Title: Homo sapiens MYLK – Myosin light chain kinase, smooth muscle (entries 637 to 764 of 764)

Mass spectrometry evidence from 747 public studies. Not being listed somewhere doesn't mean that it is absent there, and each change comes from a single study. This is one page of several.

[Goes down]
* IGF1 supplementation vs none, day 7 of differentiation, in primary human myotubes differentiated in culture from skeletal muscle myoblasts in serum-free medium: 1.8x (n=4)
* IGF1 supplementation vs none, day 9 of differentiation, in primary human myotubes differentiated in culture from skeletal muscle myoblasts in serum-free medium: 1.9x (n=4); this study has 3 more such comparisons
* doxycycline-induced EWSR1-FLI1 knockdown vs untreated, in human POE Ewing sarcoma cells with doxycycline-inducible EWSR1-FLI1 shRNA: 1.8x (n=3)
* 10 µM TBBPS vs DMSO (4 days), in in vitro differentiated human SGBS adipocytes: 1.5x (n=4)
* 10 µM TBBPS vs DMSO (8 days), in in vitro differentiated human SGBS adipocytes: 1.9x (n=4)
* 10 µM TCBPS vs DMSO (8 days), in in vitro differentiated human SGBS adipocytes: 1.5x (n=4)
* differentiation for 10 days vs undifferentiated, wild type, in human SH-SY5Y neuroblastoma cells: 4.4x (n=3)
* 2 days after wounding vs 1 day after wounding, in full-thickness skin biopsies from leg wounds of healthy older adults: 1.5x (n=14)
* 7 days after wounding vs 1 day after wounding, in full-thickness skin biopsies from leg wounds of healthy older adults: 2.2x (n=14)
* MPP8 knockout vs non-targeting control, in human SK-N-BE2 neuroblastoma cells expressing Cas9: quantified only in NTC control (n=3)
* CPSF6 knockdown vs non-silencing control, both at 39 °C, in human U-2 OS osteosarcoma cells: quantified only in control 39 °C (n=4)
* CKD stage 5 vs healthy controls, in urine of adult people: 3.7x (n=6)
* reconditioning with whole blood vs decellularized, in tissue-engineered human veins: 1.6x (n=15)
* 100 mM ethanol for 48 h vs untreated, in human VL-17A cells (HepG2 derivative overexpressing alcohol dehydrogenase and CYP2E1): 1.9x (n=5)
* RAD23B siRNA vs non-targeting control siRNA, in etoposide-induced senescent cells, in human WI-38 fibroblasts made senescent by etoposide treatment: 1.4x (n=4)

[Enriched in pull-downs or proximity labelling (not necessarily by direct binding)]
* RNA1.2 sense probe vs antisense probe, in lncRNA RAP-MS pull-downs from human foreskin fibroblasts lytically infected with HCMV Toledo: quantified only in RNA1.2 sense (n=2)
* RNA4.9 sense probe vs antisense probe, in lncRNA RAP-MS pull-downs from human foreskin fibroblasts lytically infected with HCMV Toledo: quantified only in RNA4.9 sense (n=2)
* anti-CCT3 IP vs mock IgG IP, nuclear fraction, in pull-downs from the nuclear fraction of DSP-crosslinked human HEK293-F cells: quantified only in nucleus CCT3 (n=4)
* anti-AAK1 IP from wild-type vs AAK1 knockout cells, in anti-AAK1 immunoprecipitates from human hTERT RPE1 cells: 12x (n=4)
* IFNAR2-TurboID vs Lyn11-GFP-TurboID, no IFN-α2, in streptavidin pull-downs of biotinylated proteins from human MRC-5/hTERT lung fibroblasts expressing TurboID fusions: 2.9x (n=3)
* IFNAR2-TurboID vs Lyn11-GFP-TurboID, both with IFN-α2 for 20 min, in streptavidin pull-downs of biotinylated proteins from human MRC-5/hTERT lung fibroblasts expressing TurboID fusions: 3.3x (n=3)
* IFNAR2-TurboID vs Lyn11-GFP-TurboID, both with IFN-α2 for 60 min, in streptavidin pull-downs of biotinylated proteins from human MRC-5/hTERT lung fibroblasts expressing TurboID fusions: 4.2x (n=3)
* MFN2 pull-down vs IgG control pull-down, in wild-type cells, in anti-MFN2 immunoprecipitations from human MShef11 embryonic stem cells vs anti-IgG control immunoprecipitations from human MShef11 embryonic stem cells: 2.6x (n=3)
* 673A-Ald probe pull-down vs DMSO no-probe control, in streptavidin pull-downs from human cells with doxycycline-induced NRAS Q61R expression after 14 days of senescence induction: 2.6x (n=4)
* GFP-WDR34-Q158* pull-down vs GFP alone, in anti-GFP pull-downs from human hTERT-RPE1 WDR34-knockout cells stably expressing GFP-tagged proteins: 2x (n=2)
* XO44 probe vs DMSO without probe, in streptavidin pull-downs from human RPE1 cells: quantified only in RPE1 XO44 (n=2)
* TurboID-TAp53γ pull-down vs TurboID alone, in streptavidin pull-downs from human U2OS Flp-In T-REx cells expressing TurboID fusions, induced with tetracycline for 24 h: 2x (n=3)

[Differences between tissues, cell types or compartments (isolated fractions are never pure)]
* embryonal carcinoma cells vs foreskin fibroblasts, in Homo sapiens: 12x lower (n=3)
* late vs early endosomes, infected without amphotericin B, in Homo sapiens A549 cells: 3.7x lower (n=3)
* primary adipocytes vs stromal vascular fraction, in Homo sapiens: 2.7x lower (n=7)
* anion exchange late peak vs protein extract, in guanidine-HCl extracts of thoracic aortic aneurysm tissue from patients: 1.8x higher (n=4)
* anion exchange early peak vs protein extract, in guanidine-HCl extracts of thoracic aortic aneurysm tissue from patients: 3.7x higher (n=3)
* anion exchange late peak vs early peak, in guanidine-HCl extracts of thoracic aortic aneurysm tissue from patients: 1.8x lower (n=3)
* heparin cation exchange peak vs protein extract, in guanidine-HCl extracts of thoracic aortic aneurysm tissue from patients: 1.7x higher (n=4)
* cancer-associated fibroblasts vs cancer cell lines, in Homo sapiens: 31x higher (n=3)
* nucleus vs cytosol, resting cells, in Homo sapiens CD4+ T cells: 5x lower (n=3)
* membrane/organelle fraction vs cytosol, resting cells, in Homo sapiens CD4+ T cells: 3.9x lower (n=3)
* artery vs adjacent parenchyma, non-demented control, in Homo sapiens: 4.2x higher (n=4)
* embryonic stem cells vs foreskin fibroblasts, in Homo sapiens: 57x lower (n=3)
* epithelium overlying fibroblastic foci vs IPF alveoli, in laser-capture microdissected formalin-fixed lung tissue from humans: 1.9x lower (n=11)
* fibroblastic focus vs adjacent alveoli, in Homo sapiens: 2.2x higher (n=6)
* fibroblastic foci vs IPF alveoli, in laser-capture microdissected formalin-fixed lung tissue from humans: 3.8x higher (n=12)
* fibroblasts vs iPSCs, in Homo sapiens: 9.4x higher (n=3)
* foreskin fibroblasts vs H9 embryonic stem cells, in Homo sapiens: 4.3x higher (n=3)
* foreskin fibroblasts vs HS980 embryonic stem cells, in Homo sapiens: 5.2x higher (n=3)
* nuclear vs cytoplasmic fraction, mock-infected, in Homo sapiens foreskin fibroblasts: 5.4x higher (n=3)
* tumor cell regions vs cancer-associated fibroblast regions, in Homo sapiens: 3.3x lower (n=3)
* HBMEC/ciB vs hCMEC/D3 plasma membrane, in Homo sapiens plasma membrane: 4.7x lower (n=3)
* plasma membrane vs crude membrane in hCMEC/D3 cells, in Homo sapiens hCMEC/D3 cells: 2x higher (n=3)
* immortalized HCMEC/D3 cells vs primary HBMVEC, in Homo sapiens: 9.1x higher (n=3)
* nuclear fraction vs cytoplasmic fraction, in Homo sapiens HEK293F cells: 2.3x higher (n=4)
* HLE cells vs PH5CH hepatocytes, in Homo sapiens: 2.1x lower (n=3)
* KURAMOCHI vs OVSAHO cells, in Homo sapiens: 6.5x higher (n=6)
* KURAMOCHI vs NIHOVCAR3 cells, in Homo sapiens: 5.9x higher (n=6)
* KURAMOCHI vs CAOV3 cells, in Homo sapiens: 5x higher (n=6)
* left atrium vs left ventricle, in human heart tissue biopsies from patients undergoing mitral valve surgery: 5x higher (n=3)
* liver sinusoidal endothelial cells vs hepatocytes, in Homo sapiens: 17x lower (n=3)
* blood vessels vs alveoli, in laser-microdissected formalin-fixed paraffin-embedded lung sections from people with idiopathic pulmonary fibrosis: 2.4x higher (n=3)
* nucleus vs whole cell input, in human neural stem cells: 2.9x higher (n=4)
* nucleus vs cytosol, in human neural stem cells: 3.6x higher (n=4)
* stroma vs tumor epithelium, in Homo sapiens: 7.2x higher (n=15)
* tumor cell compartment vs stroma compartment, primary tumor, in Homo sapiens: quantified only in Primary stroma (n=12)
* subacromial bursa vs supraspinatus tendon, in Homo sapiens: 2.2x higher (n=7)

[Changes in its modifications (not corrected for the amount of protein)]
* S1151 phosphorylation (Q15746): 10% serum (10 min) vs untreated, in human cardiac myocytes (HCM) in culture: 2x lower (n=4)
* S1438 phosphorylation (Q15746): CRP-XL (10 µg/ml, 5 min) vs resting, in washed blood platelets from healthy adult volunteers: 1.4x lower (n=5)
* S1438 phosphorylation (Q15746): monkeypox virus infection (24 h) vs mock, in human foreskin fibroblast HFF-1 cells: 1.9x lower (n=5)
* S1759 phosphorylation (Q15746): kinase-dead DYRK1A(K188R)-SFB vs wild-type DYRK1A-SFB overexpression, in human RPE-1 retinal pigment epithelial cells: 1.9x lower (n=4)
* S1760 phosphorylation (Q15746): CRP-XL (10 µg/ml, 5 min) vs resting, in washed blood platelets from healthy adult volunteers: 1.9x higher (n=5)
* S1760 phosphorylation (Q15746): okadaic acid vs untreated, in human retinal pigment epithelial cells: 3x higher (n=3)
* S1760 phosphorylation (Q15746): kinase-dead DYRK1A(K188R)-SFB vs wild-type DYRK1A-SFB overexpression, in human RPE-1 retinal pigment epithelial cells: 1.9x lower (n=4)
* S1760 phosphorylation (Q15746): differentiated adipocytes (solvent) vs preadipocytes, in differentiated human SGBS adipocytes at day 12 vs human SGBS preadipocytes: quantified only in preadipocytes (n=4)
* S1773 phosphorylation (Q15746): advanced heart failure vs non-failing control, in left ventricle myocardium of adult humans: 1.5x higher (n=8)
* S1773 phosphorylation (Q15746): glucagon vs vehicle, in human hepatocellular carcinoma cells, phosphopeptide-enriched: quantified only in glucagon (n=4)
* S1773 phosphorylation (Q15746): monkeypox virus infection (12 h) vs mock, in human foreskin fibroblast HFF-1 cells: 5.2x higher (n=5)
* S1773 phosphorylation (Q15746): monkeypox virus infection (24 h) vs mock, in human foreskin fibroblast HFF-1 cells: 5.7x higher (n=5)
* S1773 phosphorylation (Q15746): 10% serum (10 min) vs untreated, in human ML-1 cells: 27x higher (n=4)
* S1773 phosphorylation (Q15746): differentiated adipocytes (solvent) vs preadipocytes, in differentiated human SGBS adipocytes at day 12 vs human SGBS preadipocytes: 12x lower (n=4)
* S1776 phosphorylation (Q15746): CRP-XL (10 µg/ml, 5 min) vs resting, in washed blood platelets from healthy adult volunteers: 2x higher (n=5)
* S1776 phosphorylation (Q15746): 10% serum (10 min) vs untreated, in human DLD-1 cells: 3.9x lower (n=4)
* S1776 phosphorylation (Q15746): MRTX1257 (72 h) vs DMSO, in human NCI-H358 lung cancer cells: 1.8x higher (n=4)
* S1776 phosphorylation (Q15746): monkeypox virus infection (12 h) vs mock, in human foreskin fibroblast HFF-1 cells: 1.8x higher (n=5)
* S1776 phosphorylation (Q15746): monkeypox virus infection (24 h) vs mock, in human foreskin fibroblast HFF-1 cells: 2.5x higher (n=5)
* S1776 phosphorylation (Q15746): 2 µM rosiglitazone vs solvent control, in differentiated human SGBS adipocytes at day 12: 1.7x lower (n=4)
* S1776 phosphorylation (Q15746): 10 µM L41 (72 h) vs untreated, in human U251 glioblastoma cells: 1.6x higher (n=4)
* S1776 phosphorylation (Q15746): 1 µM ALGERNON (72 h) vs untreated, in human U251 glioblastoma cells: 2.3x higher (n=4)
* S1779 phosphorylation (Q15746): CRP-XL (10 µg/ml, 5 min) vs resting, in washed blood platelets from healthy adult volunteers: 1.4x higher (n=5)
* S1779 phosphorylation (Q15746): 10% serum (10 min) vs untreated, in human cardiac myocytes (HCM) in culture: 1.7x higher (n=4)
* S1779 phosphorylation (Q15746): monkeypox virus infection (12 h) vs mock, in human foreskin fibroblast HFF-1 cells: 2.1x higher (n=5)
* S1779 phosphorylation (Q15746): monkeypox virus infection (24 h) vs mock, in human foreskin fibroblast HFF-1 cells: 3.8x higher (n=5)
* S1779 phosphorylation (Q15746): 10 µM L41 (72 h) vs untreated, in human U251 glioblastoma cells: 1.7x higher (n=4)
* S1779 phosphorylation (Q15746): 1 µM ALGERNON (72 h) vs untreated, in human U251 glioblastoma cells: 1.9x higher (n=4)
* S287 phosphorylation (Q15746): okadaic acid vs untreated, in human retinal pigment epithelial cells: 5.7x higher (n=3)
* S299 phosphorylation (Q15746): okadaic acid vs untreated, in human retinal pigment epithelial cells: 1.4x higher (n=3)
* S305 phosphorylation (Q15746): USP7 inhibitor (4 h) vs untreated, in human retinal pigment epithelial cells: 1.4x lower (n=2)
* S305 phosphorylation (Q15746): okadaic acid vs untreated, in human retinal pigment epithelial cells: 1.5x lower (n=3)
* S305 phosphorylation (Q15746): DYRK1B-SFB overexpression (doxycycline, 36 h) vs DYRK1B control line, in human RPE1 epithelial cells: 1.6x higher (n=2)
* S305 phosphorylation (Q15746): DYRK1A(WT)-SFB overexpression vs parental, in human RPE-1 retinal pigment epithelial cells: 1.7x higher (n=4)
* S305 phosphorylation (Q15746): kinase-dead DYRK1A(K188R)-SFB vs wild-type DYRK1A-SFB overexpression, in human RPE-1 retinal pigment epithelial cells: 2.2x lower (n=4)
* S305 phosphorylation (Q15746): 2 µM rosiglitazone vs solvent control, in differentiated human SGBS adipocytes at day 12: 2.1x lower (n=4)
* S328 phosphorylation (Q15746): okadaic acid vs untreated, in human retinal pigment epithelial cells: 1.9x higher (n=3)
* S343 phosphorylation (Q15746): 10% serum (10 min) vs untreated, in human DLD-1 cells: 1.7x lower (n=4)
* S343 phosphorylation (Q15746): okadaic acid vs untreated, in human retinal pigment epithelial cells: 2.2x higher (n=3)
* S343 phosphorylation (Q15746): DYRK1B-SFB overexpression (doxycycline, 36 h) vs DYRK1B control line, in human RPE1 epithelial cells: 1.8x higher (n=2)
* S343 phosphorylation (Q15746): kinase-dead DYRK1A(K188R)-SFB vs wild-type DYRK1A-SFB overexpression, in human RPE-1 retinal pigment epithelial cells: 1.4x lower (n=4)
* S365 phosphorylation (Q15746): USP7 inhibitor (2 h) vs untreated, in human retinal pigment epithelial cells: 1.3x higher (n=3)
* S365 phosphorylation (Q15746): USP7 inhibitor (4 h) vs untreated, in human retinal pigment epithelial cells: 2.5x higher (n=2)
* S365 phosphorylation (Q15746): DYRK1B-SFB overexpression (doxycycline, 36 h) vs DYRK1B control line, in human RPE1 epithelial cells: 1.8x lower (n=2)
* S365 phosphorylation (Q15746): DYRK1A(WT)-SFB overexpression vs parental, in human RPE-1 retinal pigment epithelial cells: 1.6x lower (n=4)
* S365 phosphorylation (Q15746): 4 days vs 0 min of differentiation, in human pluripotent stem cells differentiating into cerebral organoids: 1.5x higher (n=4)
* S365 phosphorylation (Q15746): 8 days vs 0 min of differentiation, in human pluripotent stem cells differentiating into cerebral organoids: 1.4x higher (n=4)
* S391 phosphorylation (Q15746): 10% serum (10 min) vs untreated, in human cardiac myocytes (HCM) in culture: 3.6x lower (n=4)
* S827 phosphorylation (Q15746): 10% serum (10 min) vs untreated, in human cardiac myocytes (HCM) in culture: 5.8x lower (n=4)
* S848 phosphorylation (Q15746): okadaic acid vs untreated, in human retinal pigment epithelial cells: 3.6x higher (n=3)
* S911 phosphorylation (Q15746): MRTX1257 (72 h) vs DMSO, in human NCI-H358 lung cancer cells: 1.6x higher (n=4)
* S911 phosphorylation (Q15746): USP7 inhibitor (2 h) vs untreated, in human retinal pigment epithelial cells: 1.5x higher (n=3)
* S911 phosphorylation (Q15746): USP7 inhibitor (4 h) vs untreated, in human retinal pigment epithelial cells: 2x higher (n=2)
* S947 phosphorylation (Q15746): USP7 inhibitor (2 h) vs untreated, in human retinal pigment epithelial cells: 1.4x higher (n=3)
* S947 phosphorylation (Q15746): USP7 inhibitor (4 h) vs untreated, in human retinal pigment epithelial cells: 2x higher (n=2)
* S947 phosphorylation (Q15746): okadaic acid vs untreated, in human retinal pigment epithelial cells: 1.6x higher (n=3)
* S947 phosphorylation (Q15746): DYRK1A(WT)-SFB overexpression vs parental, in human RPE-1 retinal pigment epithelial cells: 1.8x higher (n=4)
* S947 phosphorylation (Q15746): kinase-dead DYRK1A(K188R)-SFB vs wild-type DYRK1A-SFB overexpression, in human RPE-1 retinal pigment epithelial cells: 2.2x lower (n=4)
* T335 phosphorylation (Q15746): 10% serum (10 min) vs untreated, in human cardiac myocytes (HCM) in culture: 2x lower (n=4)
* T335 phosphorylation (Q15746): MRTX1257 (72 h) vs DMSO, in human NCI-H358 lung cancer cells: 1.4x higher (n=4)
* T335 phosphorylation (Q15746): USP7 inhibitor (2 h) vs untreated, in human retinal pigment epithelial cells: 1.8x higher (n=3)
* T335 phosphorylation (Q15746): USP7 inhibitor (4 h) vs untreated, in human retinal pigment epithelial cells: 2.2x higher (n=2)
* T335 phosphorylation (Q15746): okadaic acid vs untreated, in human retinal pigment epithelial cells: 1.8x higher (n=3)
* T883 phosphorylation (Q15746): DYRK1A(WT)-SFB overexpression vs parental, in human RPE-1 retinal pigment epithelial cells: 1.6x higher (n=4)
* T883 phosphorylation (Q15746): kinase-dead DYRK1A(K188R)-SFB vs wild-type DYRK1A-SFB overexpression, in human RPE-1 retinal pigment epithelial cells: 2x lower (n=4)